## Importin N-terminal domain-containing protein (GLYMA_04G233700) in Glycine max [A0A0R0KIF2]

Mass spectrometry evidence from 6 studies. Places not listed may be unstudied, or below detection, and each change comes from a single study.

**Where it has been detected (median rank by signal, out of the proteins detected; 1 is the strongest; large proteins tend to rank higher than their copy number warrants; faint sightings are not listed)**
alternative protein food | no. 1200 of 4300 (1 study)
seed | no. 1300 of 3500 (1 study)
tofu | no. 870 of 1300 (1 study)
radicle | no. 1700 of 3100 (1 study)
root | no. 2700 of 5500 (1 study)
leaf | no. 5000 of 7200 (1 study)